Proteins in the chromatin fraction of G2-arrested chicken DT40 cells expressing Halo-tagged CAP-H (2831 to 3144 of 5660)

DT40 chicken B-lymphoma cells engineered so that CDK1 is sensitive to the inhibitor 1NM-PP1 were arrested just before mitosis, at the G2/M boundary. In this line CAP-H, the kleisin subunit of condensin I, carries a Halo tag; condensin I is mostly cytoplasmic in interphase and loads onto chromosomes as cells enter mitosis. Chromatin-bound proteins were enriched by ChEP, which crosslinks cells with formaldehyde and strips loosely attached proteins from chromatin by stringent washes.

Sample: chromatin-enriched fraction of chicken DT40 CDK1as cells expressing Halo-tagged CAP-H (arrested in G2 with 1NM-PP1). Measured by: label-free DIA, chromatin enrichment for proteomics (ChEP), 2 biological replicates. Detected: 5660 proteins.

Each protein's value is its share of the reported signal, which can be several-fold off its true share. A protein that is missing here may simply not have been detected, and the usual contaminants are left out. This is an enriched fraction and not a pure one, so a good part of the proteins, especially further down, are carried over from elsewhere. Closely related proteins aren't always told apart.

WRN (DNA helicase)  32 ppm
DTX2 (E3 ubiquitin-protein ligase)  32 ppm
ARL6IP4 (ADP-ribosylation factor-like protein 6-interacting protein 4)  32 ppm
ZCCHC9 (Zinc finger CCHC-type containing 9)  32 ppm
PIGS (Phosphatidylinositol glycan anchor biosynthesis class S)  32 ppm
POU2F1 (POU domain, class 2, transcription factor 1)  32 ppm
LARP4B (La ribonucleoprotein 4B)  32 ppm
COPG2 (Coatomer subunit gamma)  32 ppm
PPP1R12A (Protein phosphatase 1 regulatory subunit 12A)  32 ppm
TMUB1 (Transmembrane and ubiquitin-like domain-containing protein 1)  32 ppm
SNX1 (Sorting nexin-1)  32 ppm
EEF2K (Eukaryotic elongation factor 2 kinase)  32 ppm
DEF6 (DEF6 guanine nucleotide exchange factor)  32 ppm
ALDH18A1 (Delta-1-pyrroline-5-carboxylate synthase)  32 ppm
RFX2 (DNA-binding protein RFX2)  32 ppm
ELP4 (Elongator complex protein 4)  32 ppm
INO80C (INO80 complex subunit C)  32 ppm
CUL4A (Cullin 4A)  32 ppm
HSPA14 (Heat shock protein family A (Hsp70) member 14)  32 ppm
NUDT1 (Oxidized purine nucleoside triphosphate hydrolase)  32 ppm
PHF21A (PHD finger protein 21A)  32 ppm
CENPQ (Centromere protein Q)  32 ppm
RPS6KB1 (Ribosomal protein S6 kinase)  32 ppm
FHOD1 (Formin homology 2 domain containing 1)  32 ppm
CARHSP1 (Calcium regulated heat stable protein 1)  32 ppm
TMEM53 (Transmembrane protein 53)  32 ppm
SFXN1 (Sidoreflexin)  32 ppm
LOC101749352 (Maestro heat like repeat family member 1)  31 ppm
CLTB (Clathrin light chain)  31 ppm
NDEL1 (Nuclear distribution protein nudE-like 1)  31 ppm
SH3GL1 (Endophilin-A2)  31 ppm
CENPF (Centromere protein F)  31 ppm
CXCR4 (C-X-C motif chemokine receptor 4)  31 ppm
INTS6 (Integrator complex subunit 6)  31 ppm
JARID2 (Protein Jumonji)  31 ppm
MMRN1 (Multimerin 1)  31 ppm
ABCF3 (ATP binding cassette subfamily F member 3)  31 ppm
WDR73 (WD repeat domain 73)  31 ppm
MMAB (Metabolism of cobalamin associated B)  31 ppm
MAT1A (S-adenosylmethionine synthase)  31 ppm
NEK2 (non-specific serine/threonine protein kinase)  31 ppm
TADA2B (Transcriptional adaptor 2B)  31 ppm
SNX32 (Sorting nexin)  31 ppm
TET2 (Methylcytosine dioxygenase TET)  31 ppm
LOC776992 (Uridine-cytidine kinase)  31 ppm
ZNF507 (Zinc finger protein 507)  31 ppm
SMYD5 (Protein-lysine N-trimethyltransferase SMYD5)  31 ppm
NHEJ1 (Non-homologous end joining factor 1)  31 ppm
SH3BGRL (SH3 domain-binding glutamic acid-rich-like protein 1)  31 ppm
C5orf24 (Chromosome 5 open reading frame 24)  31 ppm
ASCC1 (Activating signal cointegrator 1 complex subunit 1)  31 ppm
GLMN (Glomulin, FKBP associated protein)  31 ppm
UBL5 (Ubiquitin-like protein 5)  31 ppm
A0A8V0XPN7 (B30.2/SPRY domain-containing protein)  31 ppm
LPCAT3 (Lysophospholipid acyltransferase 5)  31 ppm
PBX4 (PBX homeobox 4)  31 ppm
ZNF639 (Zinc finger protein 639)  31 ppm
MLLT1 (MLLT1 super elongation complex subunit)  31 ppm
HAUS3 (HAUS augmin like complex subunit 3)  31 ppm
KNTC1 (Kinetochore associated 1)  31 ppm
WDR53 (WD repeat domain 53)  31 ppm
ARMC1 (Armadillo repeat-containing protein 1)  31 ppm
ARF4 (ADP-ribosylation factor 4)  31 ppm
MKL1 (Myocardin related transcription factor A)  31 ppm
CENPR (Centromere protein R)  31 ppm
PROSER1 (Proline and serine rich 1)  31 ppm
NR3C1 (Glucocorticoid receptor)  31 ppm
WSCD2 (WSC domain containing 2)  31 ppm
DAPP1 (Dual adaptor of phosphotyrosine and 3-phosphoinositides)  31 ppm
NIN (Ninein)  31 ppm
MAPRE3 (Microtubule associated protein RP/EB family member 3)  31 ppm
NUDT15 (Nudix hydrolase 15)  31 ppm
OXCT1 (Succinyl-CoA:3-ketoacid-coenzyme A transferase)  31 ppm
PPP2R5A (Serine/threonine protein phosphatase 2A regulatory subunit)  31 ppm
AP4M1 (AP-4 complex subunit mu-1)  31 ppm
FTO (Alpha-ketoglutarate-dependent dioxygenase FTO)  31 ppm
C2H8ORF76 (Chromosome 8 open reading frame 76)  30 ppm
RAD51B (RAD51 paralog B)  30 ppm
EIF4G3 (Eukaryotic translation initiation factor 4 gamma 3)  30 ppm
CRY2 (Cryptochrome circadian regulator 2)  30 ppm
CORO1B (Coronin)  30 ppm
ASH1L (ASH1 like histone lysine methyltransferase)  30 ppm
RBMS1 (RNA binding motif single stranded interacting protein 1)  30 ppm
DPM1 (Dolichol-phosphate mannosyltransferase subunit 1)  30 ppm
MYCBP (MYC binding protein)  30 ppm
POLR3K (DNA-directed RNA polymerase III subunit RPC10)  30 ppm
A0A8V0XZ67 (Proteasome subunit alpha type-2)  30 ppm
ARL14EP (ADP ribosylation factor like GTPase 14 effector protein)  30 ppm
SUPT3H (SPT3 homolog, SAGA and STAGA complex)  30 ppm
DOCK1 (Dedicator of cytokinesis 1)  30 ppm
ETS1 (Transforming protein p54/c-ets-1)  30 ppm
MYCBP2 (RCR-type E3 ubiquitin transferase)  30 ppm
HAUS2 (HAUS augmin like complex subunit 2)  30 ppm
SUCLG1 (Succinate--CoA ligase)  30 ppm
MDM1 (Nuclear protein MDM1)  30 ppm
TMED5 (Transmembrane emp24 domain-containing protein 5)  30 ppm
ITPR1 (Inositol 1,4,5-trisphosphate receptor)  30 ppm
RNF8 (E3 ubiquitin-protein ligase CHFR)  30 ppm
LMAN2L (Lectin, mannose binding 2 like)  30 ppm
LTA4H (Leukotriene A4 hydrolase)  30 ppm
APIP (Methylthioribulose-1-phosphate dehydratase)  30 ppm
RHOT1 (Mitochondrial Rho GTPase)  30 ppm
A0A8V0X7A0 (Phostensin/Taperin PP1-binding domain-containing protein)  30 ppm
EPC2 (Enhancer of polycomb homolog)  30 ppm
STAU1 (Staufen double-stranded RNA binding protein 1)  30 ppm
ANKRD40 (Ankyrin repeat domain 40)  30 ppm
VEZF1 (Vascular endothelial zinc finger 1)  30 ppm
VAC14 (Protein VAC14 homolog)  30 ppm
STX7 (Syntaxin-7)  30 ppm
ANAPC10 (Anaphase-promoting complex subunit 10)  30 ppm
RIC8B (Synembryn)  30 ppm
DCAF5 (DDB1 and CUL4 associated factor 5)  30 ppm
RNF169 (RING-type E3 ubiquitin transferase)  30 ppm
FANCE (FA complementation group E)  30 ppm
LOC121108888 (Cytochrome c oxidase subunit 6B1)  30 ppm
ATXN7L1 (Ataxin 7 like 1)  30 ppm
ARFGAP3 (ADP-ribosylation factor GTPase-activating protein 3)  30 ppm
DHRS11 (Dehydrogenase/reductase SDR family member 11)  29 ppm
L3MBTL3 (L3MBTL histone methyl-lysine binding protein 3)  29 ppm
METTL13 (Methyltransferase 13, eEF1A lysine and N-terminal methyltransferase)  29 ppm
CDCA3 (Cell division cycle associated 3)  29 ppm
SRPK2 (non-specific serine/threonine protein kinase)  29 ppm
TRAIP (TRAF interacting protein)  29 ppm
CKS1B (Cyclin-dependent kinases regulatory subunit)  29 ppm
HSD17B7 (Hydroxysteroid 17-beta dehydrogenase 7)  29 ppm
CAPNS2 (Lysophosphatidylcholine acyltransferase 2)  29 ppm
CCZ1 (CCZ1 vacuolar protein trafficking and biosis associated homolog (S. cerevisiae))  29 ppm
MED18 (Mediator of RNA polymerase II transcription subunit 18)  29 ppm
CAPZA2 (F-actin-capping protein subunit alpha-2)  29 ppm
TCF25 (Transcription factor 25)  29 ppm
MAT2B (Methionine adenosyltransferase 2 subunit beta)  29 ppm
EIF3L (Eukaryotic translation initiation factor 3 subunit L)  29 ppm
ETNK1 (ethanolamine kinase)  29 ppm
CYC (Cytochrome c)  29 ppm
PCYT2 (ethanolamine-phosphate cytidylyltransferase)  29 ppm
DYL1 (Dynein light chain)  29 ppm
PM5 (Prealbumin-like fold domain-containing protein)  29 ppm
ADPRS (ADP-ribosylhydrolase ARH3)  29 ppm
UFL1 (E3 UFM1-protein ligase 1)  29 ppm
MYL3 (Myosin, light chain 3, alkali)  29 ppm
RBX1 (Ring-box 1)  29 ppm
A0A8V0Y0L8 (VPS28 C-terminal domain-containing protein)  29 ppm
AHCYL1 (Adenosylhomocysteinase like 1)  29 ppm
MGAT2 (Alpha-1,6-mannosyl-glycoprotein 2-beta-N-acetylglucosaminyltransferase)  29 ppm
DCAF8 (DDB1- and CUL4-associated factor 8)  29 ppm
CEP290 (Centrosomal protein 290)  29 ppm
EEF1B2 (Elongation factor 1-beta)  29 ppm
PRORSD1P (PrdX deacylase domain-containing protein 1)  29 ppm
PUS10 (tRNA pseudouridine(55) synthase)  29 ppm
DNAJC11 (DnaJ heat shock protein family (Hsp40) member C11)  29 ppm
RASAL1 (RAS protein activator like 1)  29 ppm
PRMT3 (Protein arginine methyltransferase 3)  29 ppm
TAF10 (TATA-box binding protein associated factor 10)  29 ppm
INIP (SOSS complex subunit C)  29 ppm
SPR (Sepiapterin reductase)  29 ppm
ANKLE2 (Ankyrin repeat and LEM domain containing 2)  29 ppm
ESCO2 (Establishment of sister chromatid cohesion N-acetyltransferase 2)  29 ppm
HIVEP2 (HIVEP zinc finger 2)  29 ppm
LOC420294 (Ubiquitin carboxyl-terminal hydrolase CYLD)  29 ppm
MIB2 (RING-type E3 ubiquitin transferase)  29 ppm
TIPIN (TIMELESS-interacting protein)  29 ppm
RAB5A (RAB5A, member RAS onco family)  28 ppm
KCTD12B (BTB domain-containing protein)  28 ppm
EZH1 ([histone H3]-lysine(27) N-trimethyltransferase)  28 ppm
LOC101747338 (Zinc finger PHD-type domain-containing protein)  28 ppm
RLIM (RING-type E3 ubiquitin transferase)  28 ppm
GID8 (Glucose-induced degradation protein 8 homolog)  28 ppm
AKIRIN2 (Akirin-2)  28 ppm
CZIB (CXXC motif containing zinc binding protein)  28 ppm
SPI1 (Spi-1 proto-onco)  28 ppm
DIP2B (Disco interacting protein 2 homolog B)  28 ppm
HDAC8 (Histone deacetylase 8)  28 ppm
ZC3H15 (Zinc finger CCCH domain-containing protein 15)  28 ppm
RNF14 (RBR-type E3 ubiquitin transferase)  28 ppm
GTF3C2 (General transcription factor IIIC subunit 2)  28 ppm
HTRA2 (HtrA serine peptidase 2)  28 ppm
MSTO1 (Protein misato homolog 1)  28 ppm
NR2C2AP (Nuclear receptor 2C2 associated protein)  28 ppm
PSMB3 (Proteasome subunit beta type-3)  28 ppm
ACSL4 (long-chain-fatty-acid--CoA ligase)  28 ppm
KATNA1 (Katanin p60 ATPase-containing subunit A1)  28 ppm
COPS7A (COP9 signalosome subunit 7A)  28 ppm
HSDL2 (Hydroxysteroid dehydrogenase-like protein 2)  28 ppm
POLR3C (DNA-directed RNA polymerase III subunit RPC3)  28 ppm
PPP2R5D (Serine/threonine protein phosphatase 2A regulatory subunit)  28 ppm
GEMIN2 (Gem nuclear organelle associated protein 2)  28 ppm
RPGR (Retinitis pigmentosa GTPase regulator)  28 ppm
GINS1 (DNA replication complex GINS protein PSF1)  28 ppm
CNN3 (Calponin)  28 ppm
MRPL22 (Large ribosomal subunit protein uL22m)  28 ppm
PRKACB (cAMP-dependent protein kinase)  28 ppm
ANKRD11 (Ankyrin repeat domain containing 11)  28 ppm
GRSF1 (G-rich RNA sequence binding factor 1)  28 ppm
GIGYF2 (GRB10 interacting GYF protein 2)  28 ppm
ACBD6 (Acyl-CoA-binding domain-containing protein 6)  28 ppm
STAU2 (Double-stranded RNA-binding protein Staufen homolog 2)  28 ppm
ZNFY1 (MHCY region zinc finger protein 1)  28 ppm
RWDD2B (RWD domain containing 2B)  28 ppm
RIOK3 (Serine/threonine-protein kinase RIO3)  28 ppm
THAP12 (THAP domain containing 12)  28 ppm
ELK3 (ELK3, ETS transcription factor)  28 ppm
A0A8V0X9J9 (RING-type E3 ubiquitin transferase)  28 ppm
ADAT2 (tRNA-specific adenosine deaminase 2)  28 ppm
COG2 (Conserved oligomeric Golgi complex subunit 2)  28 ppm
ECD (Ecdysoneless cell cycle regulator)  28 ppm
ARB2A (Cotranscriptional regulator ARB2A homolog)  28 ppm
FAAP100 (Fanconi anemia core complex associated protein 100)  28 ppm
GPATCH3 (G-patch domain containing 3)  27 ppm
PRKAA1 (non-specific serine/threonine protein kinase)  27 ppm
KDM7A (Lysine demethylase 7A)  27 ppm
PIP4K2C (Phosphatidylinositol 5-phosphate 4-kinase type-2 gamma)  27 ppm
UIMC1 (BRCA1-A complex subunit RAP80)  27 ppm
DUSP22 (Dual specificity phosphatase 22)  27 ppm
PIAS4 (Protein inhibitor of activated STAT 4)  27 ppm
ASPM (Assembly factor for spindle microtubules)  27 ppm
NCK1 (Cytoplasmic protein)  27 ppm
CSNK1E (non-specific serine/threonine protein kinase)  27 ppm
OAT (Ornithine aminotransferase)  27 ppm
BCL6 (B-cell CLL/lymphoma 6)  27 ppm
TRAK1 (Trafficking kinesin protein 1)  27 ppm
PRKD1 (Serine/threonine-protein kinase)  27 ppm
ESPL1 (separase)  27 ppm
ASCC2 (Activating signal cointegrator 1 complex subunit 2)  27 ppm
TIGAR (Fructose-2,6-bisphosphatase TIGAR)  27 ppm
IRAK4 (Interleukin-1 receptor-associated kinase 4)  27 ppm
ZGRF1 (GRF-type domain-containing protein)  27 ppm
KNL1 (Kinetochore scaffold 1)  27 ppm
TRMT61A (tRNA (adenine(58)-N(1))-methyltransferase catalytic subunit TRMT61A)  27 ppm
WDYHV1 (Protein N-terminal glutamine amidohydrolase)  27 ppm
DHX34 (RNA helicase)  27 ppm
GMPPB (GDP-mannose pyrophosphorylase B)  27 ppm
SNX27 (Sorting nexin family member 27)  27 ppm
RESF1 (Retroelement silencing factor 1)  27 ppm
KLHDC4 (Kelch domain containing 4)  27 ppm
TSNAX (Translin-associated protein X)  27 ppm
DONSON (DNA replication fork stabilization factor DONSON)  27 ppm
LOC107049580 (BolA family member 1)  27 ppm
RAP1A (small monomeric GTPase)  27 ppm
SLIRP (SRA stem-loop interacting RNA binding protein)  27 ppm
VPS51 (Vacuolar protein sorting-associated protein 51 homolog)  27 ppm
A0A8V0Y147 (PWWP domain-containing protein)  27 ppm
ENOX2 (Ecto-NOX disulfide-thiol exchanger 2)  27 ppm
USE1 (Vesicle transport protein USE1)  27 ppm
MICAL3 (F-actin monooxygenase)  27 ppm
ACSS2 (Propionate--CoA ligase)  27 ppm
LOC107052718 (Integrase)  27 ppm
LOC107053766 (SRCR domain-containing protein)  27 ppm
GINS2 (GINS complex subunit 2)  26 ppm
FGFR1OP2 (FGFR1 oncogene partner 2 homolog)  26 ppm
BMP2K (BMP2 inducible kinase)  26 ppm
SNRNP48 (Small nuclear ribonucleoprotein U11/U12 subunit 48)  26 ppm
PDHB (Pyruvate dehydrogenase E1 component subunit beta)  26 ppm
GRK2 (G protein-coupled receptor kinase)  26 ppm
ECPAS (Ecm29 proteasome adaptor and scaffold)  26 ppm
OSBP (Oxysterol-binding protein)  26 ppm
STK26 (non-specific serine/threonine protein kinase)  26 ppm
TXNDC9 (Thioredoxin domain-containing protein 9)  26 ppm
PPP1R21 (Protein phosphatase 1 regulatory subunit 21)  26 ppm
CDK8 (Cyclin-dependent kinase 8)  26 ppm
CEP63 (Centrosomal protein of 63 kDa)  26 ppm
AAK1 (AP2 associated kinase 1)  26 ppm
CEP57 (Centrosomal protein 57)  26 ppm
MCM8 (DNA helicase MCM8)  26 ppm
WDTC1 (WD and tetratricopeptide repeats 1)  26 ppm
ITPR2 (Inositol 1,4,5-trisphosphate receptor)  26 ppm
GPATCH2 (G-patch domain containing 2)  26 ppm
SIK3 (non-specific serine/threonine protein kinase)  26 ppm
RIOK2 (non-specific serine/threonine protein kinase)  26 ppm
KCTD5 (BTB domain-containing protein)  26 ppm
NF1 (Neurofibromin 1)  26 ppm
CCDC61 (Centrosomal protein CCDC61)  26 ppm
C12orf43 (Protein CUSTOS)  26 ppm
PDE6D (Phosphodiesterase 6D)  26 ppm
NOL12 (Nucleolar protein 12)  26 ppm
HDGFRP3 (HDGF like 3)  26 ppm
HBS1L (HBS1-like protein)  26 ppm
FAM193B (Family with sequence similarity 193 member B)  26 ppm
A0A8V1A7L4 (Uncharacterized protein)  26 ppm
ARHGDIB (Rho GDP dissociation inhibitor beta)  26 ppm
UBE3C (HECT-type E3 ubiquitin transferase)  26 ppm
PALLD (Palladin, cytoskeletal associated protein)  26 ppm
GAN (Gigaxonin)  26 ppm
E2F6 (E2F transcription factor 6)  26 ppm
PDCD2L (Programmed cell death protein 2-like)  26 ppm
A0A8V0Y4J4 (F-box and leucine rich repeat protein 17)  26 ppm
LRRC14 (Leucine-rich repeat-containing protein 14)  26 ppm
DNM1L (Dynamin-1-like protein)  26 ppm
PI4KB (Phosphatidylinositol 4-kinase beta)  26 ppm
LRRK2 (non-specific serine/threonine protein kinase)  26 ppm
TELO2 (Telomere length regulation protein TEL2 homolog)  26 ppm
FAM107B (Family with sequence similarity 107 member B)  26 ppm
A0A8V0XMN9 (RING-type domain-containing protein)  26 ppm
NEMF (Nuclear export mediator factor)  26 ppm
PLK3 (Serine/threonine-protein kinase PLK)  26 ppm
MUM1L1 (MUM1 like 1)  26 ppm
APLF (Aprataxin and PNKP like factor)  26 ppm
LRIF1 (Ligand dependent nuclear receptor interacting factor 1)  25 ppm
FNTB (Protein farnesyltransferase subunit beta)  25 ppm
PDXK (Pyridoxal kinase)  25 ppm
HEATR5B (HEAT repeat containing 5B)  25 ppm
ANKFY1 (Ankyrin repeat and FYVE domain containing 1)  25 ppm
SSR3 (Translocon-associated protein subunit gamma)  25 ppm
CD3D (CD3d molecule)  25 ppm
A0A8V1ANK8 (Esterase OVCA2)  25 ppm
PALB2 (Partner and localizer of BRCA2)  25 ppm
AFG3L2 (AFG3 like matrix AAA peptidase subunit 2)  25 ppm
GABPB2 (GA binding protein transcription factor subunit beta 2)  25 ppm
SEPTIN11 (Septin-11)  25 ppm
MAP7D3 (MAP7 domain containing 3)  25 ppm
ING1 (Inhibitor of growth protein)  25 ppm
GTPBP1 (GTP-binding protein 1)  25 ppm
BAG2 (BAG cochaperone 2)  25 ppm
LOC107049486 (N-terminal amino-acid N(alpha)-acetyltransferase NatA)  25 ppm
GABPB1 (GA binding protein transcription factor beta subunit 1)  25 ppm